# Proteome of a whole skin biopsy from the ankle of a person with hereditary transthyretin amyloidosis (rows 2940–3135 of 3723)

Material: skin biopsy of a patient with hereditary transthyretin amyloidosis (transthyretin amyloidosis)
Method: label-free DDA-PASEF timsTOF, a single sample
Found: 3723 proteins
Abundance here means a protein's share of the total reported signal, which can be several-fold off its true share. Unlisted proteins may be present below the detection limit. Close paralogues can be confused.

Symbol	Protein	Share (ppm)
COMMD1	COMM domain-containing protein 1	9
TIMP1	Metalloproteinase inhibitor 1	9
RRP12	RRP12-like protein	9
CAPN7	Calpain-7	9
ACTA1	Actin, alpha skeletal muscle	8.9
DTYMK	Thymidylate kinase	8.9
GTF3C5	General transcription factor 3C polypeptide 5	8.9
ARHGEF5	Rho guanine nucleotide exchange factor 5	8.9
TNFAIP8L3	Tumor necrosis factor alpha-induced protein 8-like protein 3	8.9
CCL21	C-C motif chemokine 21	8.9
EMP3	Epithelial membrane protein 3	8.8
IL36G	Interleukin-36 gamma	8.8
MAP2K3	Dual specificity mitogen-activated protein kinase kinase 3	8.8
TCOF1	Treacle protein	8.8
DARS2	Aspartate--tRNA ligase, mitochondrial	8.8
SNAPIN	SNARE-associated protein Snapin	8.8
DLG2	Disks large homolog 2	8.8
SPR	Sepiapterin reductase	8.8
CDKN1B	Cyclin-dependent kinase inhibitor 1B	8.8
ACYP1	Acylphosphatase-1	8.8
HMOX2	Heme oxygenase 2	8.7
MT-CO1	Cytochrome c oxidase subunit 1	8.7
AFG2A	ATPase family gene 2 protein homolog A	8.7
DHX38	Pre-mRNA-splicing factor ATP-dependent RNA helicase PRP16	8.7
SELENOM	Selenoprotein M	8.7
TBCD	Tubulin-specific chaperone D	8.6
STK3	Serine/threonine-protein kinase 3	8.6
SEH1L	Nucleoporin SEH1	8.6
F9	Coagulation factor IX	8.6
UBAC1	Ubiquitin-associated domain-containing protein 1	8.6
UQCR10	Cytochrome b-c1 complex subunit 9	8.6
LIN7C	Protein lin-7 homolog C	8.6
C11orf68	UPF0696 protein C11orf68	8.6
EEF1A2	Elongation factor 1-alpha 2	8.6
BAG1	BAG family molecular chaperone regulator 1	8.6
MPP1	55 kDa erythrocyte membrane protein	8.6
PTPN12	Tyrosine-protein phosphatase non-receptor type 12	8.6
RRS1	Ribosome biogenesis regulatory protein homolog	8.5
CSK	Tyrosine-protein kinase CSK	8.5
SNTB1	Beta-1-syntrophin	8.5
SRGAP2	SLIT-ROBO Rho GTPase-activating protein 2	8.5
WDR77	Methylosome protein WDR77	8.5
LACTB	Serine beta-lactamase-like protein LACTB, mitochondrial	8.5
NOP2	28S rRNA (cytosine(4447)-C(5))-methyltransferase	8.5
SORT1	Sortilin	8.5
DSG2	Desmoglein-2	8.5
FETUB	Fetuin-B	8.5
GAK	Cyclin-G-associated kinase	8.4
SRPRA	Signal recognition particle receptor subunit alpha	8.4
PPIF	Peptidyl-prolyl cis-trans isomerase F, mitochondrial	8.4
MCM4	DNA replication licensing factor MCM4	8.4
IGLV3-19	Immunoglobulin lambda variable 3-19	8.4
SUPT6H	Transcription elongation factor SPT6	8.4
PPP1CC	Serine/threonine-protein phosphatase PP1-gamma catalytic subunit	8.4
VPS33B	Vacuolar protein sorting-associated protein 33B	8.4
RBP1	Retinol-binding protein 1	8.4
NAA25	N-alpha-acetyltransferase 25, NatB auxiliary subunit	8.4
PF4	Platelet factor 4	8.4
HDGFL2	Hepatoma-derived growth factor-related protein 2	8.4
PMPCA	Mitochondrial-processing peptidase subunit alpha	8.4
AGFG1	Arf-GAP domain and FG repeat-containing protein 1	8.3
HIKESHI	Protein Hikeshi	8.3
ABCB6	ATP-binding cassette sub-family B member 6	8.3
ATL1	Atlastin-1	8.3
TNFAIP2	Tumor necrosis factor alpha-induced protein 2	8.3
CSTF3	Cleavage stimulation factor subunit 3	8.3
TRNT1	CCA tRNA nucleotidyltransferase 1, mitochondrial	8.3
CIAO1	Probable cytosolic iron-sulfur protein assembly protein CIAO1	8.3
GTPBP4	GTP-binding protein 4	8.3
VTI1B	Vesicle transport through interaction with t-SNAREs homolog 1B	8.3
PDS5A	Sister chromatid cohesion protein PDS5 homolog A	8.3
POLR2B	DNA-directed RNA polymerase II subunit RPB2	8.3
LSM14B	Protein LSM14 homolog B	8.2
DHTKD1	2-oxoadipate dehydrogenase complex component E1	8.2
ATP6V0A1	V-type proton ATPase 116 kDa subunit a 1	8.2
SETD7	Histone-lysine N-methyltransferase SETD7	8.2
PRKAB2	5'-AMP-activated protein kinase subunit beta-2	8.2
CCS	Copper chaperone for superoxide dismutase	8.2
MCM5	DNA replication licensing factor MCM5	8.2
IGSF10	Immunoglobulin superfamily member 10	8.2
GCA	Grancalcin	8.2
OSBPL8	Oxysterol-binding protein-related protein 8	8.2
CYBRD1	Plasma membrane ascorbate-dependent reductase CYBRD1	8.1
CLYBL	Citramalyl-CoA lyase, mitochondrial	8.1
NDUFV3	NADH dehydrogenase [ubiquinone] flavoprotein 3, mitochondrial	8.1
CBX1	Chromobox protein homolog 1	8.1
THBS4	Thrombospondin-4	8.1
TRIP12	E3 ubiquitin-protein ligase TRIP12	8.1
BCLAF1	Bcl-2-associated transcription factor 1	8.1
PLD2	Phospholipase D2	8.1
RDH12	Retinol dehydrogenase 12	8.1
WASH3P	Putative WAS protein family homolog 3	8.1
OGFR	Opioid growth factor receptor	8.1
WIPI2	WD repeat domain phosphoinositide-interacting protein 2	8
LARP7	La-related protein 7	8
NUDT4B	Diphosphoinositol polyphosphate phosphohydrolase NUDT4B	8
DHCR24	Delta(24)-sterol reductase	8
NOLC1	Nucleolar and coiled-body phosphoprotein 1	8
IGBP1	Immunoglobulin-binding protein 1	8
DNPH1	5-hydroxymethyl-dUMP N-hydrolase	7.9
PTK2	Focal adhesion kinase 1	7.9
MRPL11	Large ribosomal subunit protein uL11m	7.9
TREX2	Three prime repair exonuclease 2	7.9
HABP2	Factor VII-activating protease	7.9
HM13	Signal peptide peptidase	7.9
MIX23	Protein MIX23	7.9
RIN1	Ras and Rab interactor 1	7.9
IFI35	Interferon-induced 35 kDa protein	7.9
PLA2G4E	Cytosolic phospholipase A2 epsilon	7.9
KIFBP	KIF-binding protein	7.9
EXOSC4	Exosome complex component RRP41	7.9
DOCK7	Dedicator of cytokinesis protein 7	7.8
ISCU	Iron-sulfur cluster assembly enzyme ISCU	7.8
RBM42	RNA-binding protein 42	7.8
DIP2C	Disco-interacting protein 2 homolog C	7.8
CCDC93	Coiled-coil domain-containing protein 93	7.8
CDC42EP4	Cdc42 effector protein 4	7.8
TRAF2	TNF receptor-associated factor 2	7.8
PURB	Transcriptional regulator protein Pur-beta	7.8
RPL35A	Large ribosomal subunit protein eL33	7.7
HSPA12B	Heat shock 70 kDa protein 12B	7.7
TRIP4	Activating signal cointegrator 1	7.7
TACC1	Transforming acidic coiled-coil-containing protein 1	7.7
PPP2R5A	Serine/threonine-protein phosphatase 2A 56 kDa regulatory subunit alpha isoform	7.7
IRF3	Interferon regulatory factor 3	7.7
UBL4A	Ubiquitin-like protein 4A	7.7
MEAK7	MTOR-associated protein MEAK7	7.7
PPBP	Platelet basic protein	7.7
CORO7	Coronin-7	7.7
HBS1L	HBS1-like protein	7.7
NRAS	GTPase NRas	7.7
NUBP2	Cytosolic Fe-S cluster assembly factor NUBP2	7.7
MRTO4	mRNA turnover protein 4 homolog	7.7
IGKV3D-15	Immunoglobulin kappa variable 3D-15	7.6
RBPMS	RNA-binding protein with multiple splicing	7.6
GNL3	Guanine nucleotide-binding protein-like 3	7.6
ATP6V0D1	V-type proton ATPase subunit d 1	7.6
ERLEC1	Endoplasmic reticulum lectin 1	7.6
PTPN13	Tyrosine-protein phosphatase non-receptor type 13	7.6
GSK3A	Glycogen synthase kinase-3 alpha	7.6
MAD1L1	Mitotic spindle assembly checkpoint protein MAD1	7.6
GYPA	Glycophorin-A	7.6
NELFE	Negative elongation factor E	7.6
AP1S1	AP-1 complex subunit sigma-1A	7.5
CHL1	Neural cell adhesion molecule L1-like protein	7.5
GALK2	N-acetylgalactosamine kinase	7.5
CNOT9	CCR4-NOT transcription complex subunit 9	7.5
PDHX	Pyruvate dehydrogenase protein X component, mitochondrial	7.5
IGHV1-46	Immunoglobulin heavy variable 1-46	7.5
PRRC1	Protein PRRC1	7.5
TMEM165	Putative divalent cation/proton antiporter TMEM165	7.4
APBB1IP	Amyloid beta A4 precursor protein-binding family B member 1-interacting protein	7.4
HLA-F	HLA class I histocompatibility antigen, alpha chain F	7.4
MIOS	GATOR2 complex protein MIOS	7.4
DDX39A	ATP-dependent RNA helicase DDX39A	7.4
COMMD2	COMM domain-containing protein 2	7.4
HMGCS1	Hydroxymethylglutaryl-CoA synthase, cytoplasmic	7.4
PPP1R21	Protein phosphatase 1 regulatory subunit 21	7.4
ADPRH	ADP-ribosylhydrolase ARH1	7.4
RAB23	Ras-related protein Rab-23	7.4
POU2F2	POU domain, class 2, transcription factor 2	7.4
HDDC2	5'-deoxynucleotidase HDDC2	7.3
EIF2B3	Translation initiation factor eIF2B subunit gamma	7.3
ABCA6	ATP-binding cassette sub-family A member 6	7.3
PPOX	Protoporphyrinogen oxidase	7.3
SRPK1	SRSF protein kinase 1	7.3
SMOC2	SPARC-related modular calcium-binding protein 2	7.3
SRSF5	Serine/arginine-rich splicing factor 5	7.3
GTPBP1	GTP-binding protein 1	7.3
CD82	CD82 antigen	7.2
UBE3C	Ubiquitin-protein ligase E3C	7.2
DAP3	Small ribosomal subunit protein mS29	7.2
EDF1	Endothelial differentiation-related factor 1	7.2
CD99L2	CD99 antigen-like protein 2	7.2
NUP160	Nuclear pore complex protein Nup160	7.2
FCSK	L-fucose kinase	7.2
NLN	Neurolysin, mitochondrial	7.2
AKR1B10	Aldo-keto reductase family 1 member B10	7.2
JPT1	Jupiter microtubule associated homolog 1	7.2
MARCHF5	E3 ubiquitin-protein ligase MARCHF5	7.2
DNAJC11	DnaJ homolog subfamily C member 11	7.1
WASHC5	WASH complex subunit 5	7.1
BTD	Biotinidase	7.1
IK	Protein Red	7.1
SLAIN2	SLAIN motif-containing protein 2	7.1
TXNL4A	Thioredoxin-like protein 4A	7.1
UFC1	Ubiquitin-fold modifier-conjugating enzyme 1	7.1
COQ6	Ubiquinone biosynthesis monooxygenase COQ6, mitochondrial	7.1
MCMBP	Mini-chromosome maintenance complex-binding protein	7.1
IGKV2-40	Immunoglobulin kappa variable 2-40	7.1
TOMM34	Mitochondrial import receptor subunit TOM34	7.1
NUDT1	Oxidized purine nucleoside triphosphate hydrolase	7.1
GIMAP4	GTPase IMAP family member 4	7
MOCS3	Adenylyltransferase and sulfurtransferase MOCS3	7
PANK4	4'-phosphopantetheine phosphatase	7
RAP1GDS1	Rap1 GTPase-GDP dissociation stimulator 1	7